## murB – UDP-N-acetylenolpyruvoylglucosamine reductase, Rhizobium favelukesii [W6RC09]

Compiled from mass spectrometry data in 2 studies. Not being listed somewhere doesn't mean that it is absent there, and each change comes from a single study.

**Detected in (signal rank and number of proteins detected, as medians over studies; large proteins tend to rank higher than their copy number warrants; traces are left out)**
cultured cells [rank 440 of 3300 (1 study)]

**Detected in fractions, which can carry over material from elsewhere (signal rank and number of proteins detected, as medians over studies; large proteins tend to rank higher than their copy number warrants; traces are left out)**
cultured cells, membranes [rank 270 of 2800 (1 study)]
cultured cells, cytosol [rank 400 of 1800 (1 study)]